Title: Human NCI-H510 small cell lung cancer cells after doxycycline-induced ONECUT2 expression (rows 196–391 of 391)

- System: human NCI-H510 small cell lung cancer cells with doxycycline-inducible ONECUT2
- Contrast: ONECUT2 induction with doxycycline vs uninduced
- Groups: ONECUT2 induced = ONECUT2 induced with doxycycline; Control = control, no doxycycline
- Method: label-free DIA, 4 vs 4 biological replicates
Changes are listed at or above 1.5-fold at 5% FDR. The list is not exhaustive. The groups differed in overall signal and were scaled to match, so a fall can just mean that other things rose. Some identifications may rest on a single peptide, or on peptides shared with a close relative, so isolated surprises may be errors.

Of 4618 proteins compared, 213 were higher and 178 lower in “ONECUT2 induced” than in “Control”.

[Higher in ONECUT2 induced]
MTHFS (5-formyltetrahydrofolate cyclo-ligase): 2x; CERT1 (Ceramide transfer protein): 2x; SORT1 (Sortilin): 2x; GID8 (Glucose-induced degradation protein 8 homolog): 1.9x; TRMT112 (Multifunctional methyltransferase subunit TRM112-like protein): 1.9x; VPS26C (Vacuolar protein sorting-associated protein 26C): 1.9x; TTC21B (Tetratricopeptide repeat protein 21B): 1.9x; MAP2K6 (Dual specificity mitogen-activated protein kinase kinase 6): 1.9x; DHX57 (Putative ATP-dependent RNA helicase DHX57): 1.9x; HPCAL1 (Hippocalcin-like protein 1): 1.9x; PEX6 (Peroxisomal ATPase PEX6): 1.9x; ZMIZ1 (Zinc finger MIZ domain-containing protein 1): 1.9x; PDE4DIP (Myomegalin): 1.9x; MED30 (Mediator of RNA polymerase II transcription subunit 30): 1.9x; GAK (Cyclin-G-associated kinase): 1.9x; BLVRB (Flavin reductase (NADPH)): 1.9x; FARP1 (FERM, ARHGEF and pleckstrin domain-containing protein 1): 1.9x.
PLEKHA5 (Pleckstrin homology domain-containing family A member 5): 1.9x; TPBG (Trophoblast glycoprotein): 1.8x; HDAC6 (Protein deacetylase HDAC6): 1.8x; RUNDC3A (RUN domain-containing protein 3A): 1.8x; AGL (Glycogen debranching enzyme): 1.8x; KIF5C (Kinesin heavy chain isoform 5C): 1.8x; MT-ATP8 (ATP synthase F(0) complex subunit 8): 1.8x; CRELD2 (Protein disulfide isomerase CRELD2): 1.8x; HID1 (Protein HID1): 1.8x; APOE (Apolipoprotein E): 1.8x; FBXL15 (F-box/LRR-repeat protein 15): 1.8x; DNAJC3 (DnaJ homolog subfamily C member 3): 1.8x; CRLF3 (Cytokine receptor-like factor 3): 1.8x; ARHGEF1 (Rho guanine nucleotide exchange factor 1): 1.8x; PAPSS1 (Bifunctional 3'-phosphoadenosine 5'-phosphosulfate synthase 1): 1.8x; SLC25A10 (Mitochondrial dicarboxylate carrier): 1.8x; WDR26 (WD repeat-containing protein 26): 1.8x.
PDCL (Phosducin-like protein): 1.8x; RBBP6 (E3 ubiquitin-protein ligase RBBP6): 1.8x; TRIM47 (E3 ubiquitin-protein ligase TRIM47): 1.7x; RELCH (RAB11-binding protein RELCH): 1.7x; FAM120C (Constitutive coactivator of PPAR-gamma-like protein 2): 1.7x; TAB1 (TGF-beta-activated kinase 1 and MAP3K7-binding protein 1): 1.7x; ASAH1 (Acid ceramidase): 1.7x; RBP7 (Retinoid-binding protein 7): 1.7x; SRC (Proto-oncogene tyrosine-protein kinase Src): 1.7x; TNPO1 (Transportin-1): 1.7x; GFPT1 (Glutamine--fructose-6-phosphate aminotransferase [isomerizing] 1): 1.7x; FN3K (Fructosamine-3-kinase): 1.7x; DHCR24 (Delta(24)-sterol reductase): 1.7x; ATM (Serine-protein kinase ATM): 1.7x; CAPN2 (Calpain-2 catalytic subunit): 1.7x; CHMP2B (Charged multivesicular body protein 2b): 1.7x; GOLM1 (Golgi membrane protein 1): 1.7x.
GHDC (GH3 domain-containing protein): 1.7x; LLGL2 (LLGL scribble cell polarity complex component 2): 1.7x; OCIAD2 (OCIA domain-containing protein 2): 1.7x; CYTH3/CYTH1/CYTH2 (Cytohesin-3): 1.7x; UBXN6 (UBX domain-containing protein 6): 1.7x; TRAPPC6A (Trafficking protein particle complex subunit 6A): 1.7x; ZW10 (Centromere/kinetochore protein zw10 homolog): 1.7x; VPS4A (Vacuolar protein sorting-associated protein 4A): 1.7x; TBK1 (Serine/threonine-protein kinase TBK1): 1.7x; HPF1 (Histone PARylation factor 1): 1.7x; RHOC (Rho-related GTP-binding protein RhoC): 1.7x; EMC7 (Endoplasmic reticulum membrane protein complex subunit 7): 1.7x; ABCB6 (ATP-binding cassette sub-family B member 6): 1.7x; BAG3 (BAG family molecular chaperone regulator 3): 1.6x; UBE4B (Ubiquitin conjugation factor E4 B): 1.6x; DDX20 (Probable ATP-dependent RNA helicase DDX20): 1.6x; AIFM2 (Ferroptosis suppressor protein 1): 1.6x.
FBXO21 (F-box only protein 21): 1.6x; ADI1 (Acireductone dioxygenase): 1.6x; HPCAL4 (Hippocalcin-like protein 4): 1.6x; RPS6KB2 (Ribosomal protein S6 kinase beta-2): 1.6x; SPPL2A (Signal peptide peptidase-like 2A): 1.6x; ARL2 (ADP-ribosylation factor-like protein 2): 1.6x; NUDT2 (Bis(5'-nucleosyl)-tetraphosphatase [asymmetrical]): 1.6x; GIPC1 (PDZ domain-containing protein GIPC1): 1.6x; TRAPPC1 (Trafficking protein particle complex subunit 1): 1.6x; APPL2 (DCC-interacting protein 13-beta): 1.6x; MT1F (Metallothionein-1F): 1.6x; LRCH3 (DISP complex protein LRCH3): 1.6x; DNPH1 (5-hydroxymethyl-dUMP N-hydrolase): 1.6x; PRXL2B (Prostamide/prostaglandin F synthase): 1.6x; ATP6AP2 (Renin receptor): 1.6x; NAA30 (N-alpha-acetyltransferase 30): 1.6x; RPS5 (Small ribosomal subunit protein uS7): 1.6x.
MED12 (Mediator of RNA polymerase II transcription subunit 12): 1.6x; USP9X (Ubiquitin carboxyl-terminal hydrolase 9X): 1.6x; PDHX (Pyruvate dehydrogenase protein X component, mitochondrial): 1.6x; TRIM24 (Transcription intermediary factor 1-alpha): 1.6x; PSMD12 (26S proteasome non-ATPase regulatory subunit 12): 1.5x; LPIN1 (Phosphatidate phosphatase LPIN1): 1.5x; GMDS (GDP-mannose 4,6 dehydratase): 1.5x; NCDN (Neurochondrin): 1.5x; GGA2 (ADP-ribosylation factor-binding protein GGA2): 1.5x; PHGDH (D-3-phosphoglycerate dehydrogenase): 1.5x; MALT1 (Mucosa-associated lymphoid tissue lymphoma translocation protein 1): 1.5x; CAMK1D (Calcium/calmodulin-dependent protein kinase type 1D): 1.5x; HSPB1 (Heat shock protein beta-1): 1.5x; GALK1 (Galactokinase): 1.5x; CCDC97 (Coiled-coil domain-containing protein 97): 1.5x; ACAA1 (3-ketoacyl-CoA thiolase, peroxisomal): 1.5x; GLG1 (Golgi apparatus protein 1): 1.5x.
COASY (Bifunctional coenzyme A synthase): 1.5x; LLGL1 (Lethal(2) giant larvae protein homolog 1): 1.5x; EXOC2 (Exocyst complex component 2): 1.5x; SDSL (Serine dehydratase-like): 1.5x; CBR3 (Carbonyl reductase [NADPH] 3): 1.5x; TASOR (Protein TASOR): 1.5x.

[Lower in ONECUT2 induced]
MAX (Protein max): 1.7x; TPX2 (Targeting protein for Xklp2): 1.7x; ACSL3 (Fatty acid CoA ligase Acsl3): 1.7x; SLC1A5 (Neutral amino acid transporter B(0)): 1.7x; PPAN (Suppressor of SWI4 1 homolog): 1.7x; RSL24D1 (Probable ribosome biogenesis protein RLP24): 1.7x; DDX21 (Nucleolar RNA helicase 2): 1.7x; ATP2B1 (Plasma membrane calcium-transporting ATPase 1): 1.7x.
ASCL1 (Achaete-scute homolog 1): 1.7x; LIN7A (Protein lin-7 homolog A): 1.7x; PHF10 (PHD finger protein 10): 1.7x; UTP23 (rRNA-processing protein UTP23 homolog): 1.7x; HTRA2 (Serine protease HTRA2, mitochondrial): 1.7x; WIZ (Protein Wiz): 1.7x; RRP1B (Ribosomal RNA processing protein 1 homolog B): 1.7x; WDR46 (WD repeat-containing protein 46): 1.7x.
SYNJ2BP (Synaptojanin-2-binding protein): 1.7x; GPRC5C (G-protein coupled receptor family C group 5 member C): 1.7x; RRBP1 (Ribosome-binding protein 1): 1.7x; C5orf24 (UPF0461 protein C5orf24): 1.7x; HMOX2 (Heme oxygenase 2): 1.7x; NPTN (Neuroplastin): 1.7x; ERMP1 (Endoplasmic reticulum metallopeptidase 1): 1.7x; TOP2A (DNA topoisomerase 2-alpha): 1.6x.
SCPEP1 (Retinoid-inducible serine carboxypeptidase): 1.6x; SAFB (Scaffold attachment factor B1): 1.6x; POLR1B (DNA-directed RNA polymerase I subunit RPA2): 1.6x; RRS1 (Ribosome biogenesis regulatory protein homolog): 1.6x; ARGLU1 (Arginine and glutamate-rich protein 1): 1.6x; ITGB1 (Integrin beta-1): 1.6x; LYAR (Cell growth-regulating nucleolar protein): 1.6x; DDX54 (ATP-dependent RNA helicase DDX54): 1.6x.
NHP2 (H/ACA ribonucleoprotein complex subunit 2): 1.6x; PDLIM1 (PDZ and LIM domain protein 1): 1.6x; NKX2-1 (Homeobox protein Nkx-2.1): 1.6x; CD9 (CD9 antigen): 1.6x; CEBPB (CCAAT/enhancer-binding protein beta): 1.6x; DDX51 (ATP-dependent RNA helicase DDX51): 1.6x; TMEM109 (Voltage-gated monoatomic cation channel TMEM109): 1.6x; CMC1 (COX assembly mitochondrial protein homolog): 1.6x.
DDX52 (Probable ATP-dependent RNA helicase DDX52): 1.6x; MMTAG2 (Multiple myeloma tumor-associated protein 2): 1.6x; MARCKS (Myristoylated alanine-rich C-kinase substrate): 1.6x; SFPQ (Splicing factor, proline- and glutamine-rich): 1.6x; VEZF1 (Vascular endothelial zinc finger 1): 1.6x; GAR1 (H/ACA ribonucleoprotein complex subunit 1): 1.6x; SCAF11 (Protein SCAF11): 1.6x; ABCC1 (Multidrug resistance-associated protein 1): 1.6x.
PABPN1 (Polyadenylate-binding protein 2): 1.6x; UTP14A (U3 small nucleolar RNA-associated protein 14 homolog A): 1.6x; GOT1 (Aspartate aminotransferase, cytoplasmic): 1.6x; BID (BH3-interacting domain death agonist): 1.6x; PDCD4 (Programmed cell death protein 4): 1.6x; S100A6 (Protein S100-A6): 1.6x; NOP16 (Nucleolar protein 16): 1.6x; REXO2 (Oligoribonuclease, mitochondrial): 1.6x.
RPL26 (Large ribosomal subunit protein uL24): 1.5x; ALYREF (THO complex subunit 4): 1.5x; NPC2 (NPC intracellular cholesterol transporter 2): 1.5x; NUP153 (Nuclear pore complex protein Nup153): 1.5x; STMN1 (Stathmin): 1.5x; AHCTF1 (Protein ELYS): 1.5x; SNRPD2 (Small nuclear ribonucleoprotein Sm D2): 1.5x; LBR (Delta(14)-sterol reductase LBR): 1.5x.
RPL8 (Large ribosomal subunit protein uL2): 1.5x; RPL37 (Large ribosomal subunit protein eL37): 1.5x; UHRF1 (E3 ubiquitin-protein ligase UHRF1): 1.5x; HMGN4 (High mobility group nucleosome-binding domain-containing protein 4): 1.5x; UTP3 (Something about silencing protein 10): 1.5x; PALM2AKAP2 (PALM2-AKAP2 fusion protein): 1.5x; PLRG1 (Pleiotropic regulator 1): 1.5x; DIABLO (Diablo IAP-binding mitochondrial protein): 1.5x.
PPIF (Peptidyl-prolyl cis-trans isomerase F, mitochondrial): 1.5x; COA4 (Cytochrome c oxidase assembly factor 4 homolog, mitochondrial): 1.5x; RRP1 (Ribosomal RNA processing protein 1 homolog A): 1.5x; SMIM11 (Small integral membrane protein 11): 1.5x; OSTC (Oligosaccharyltransferase complex subunit OSTC): 1.5x; MTAP (S-methyl-5'-thioadenosine phosphorylase): 1.5x; SMARCE1 (SWI/SNF-related matrix-associated actin-dependent regulator of chromatin subfamily E member 1): 1.5x; AKIRIN2 (Akirin-2): 1.5x.
PTMA (Prothymosin alpha): 1.5x; ATAD2 (ATPase family AAA domain-containing protein 2): 1.5x; GLS (Glutaminase kidney isoform, mitochondrial): 1.5x; THRAP3 (Thyroid hormone receptor-associated protein 3): 1.5x; SAFB2 (Scaffold attachment factor B2): 1.5x; SP3 (Transcription factor Sp3): 1.5x; LEMD3 (Inner nuclear membrane protein Man1): 1.5x; TOMM40 (Mitochondrial import receptor subunit TOM40 homolog): 1.5x.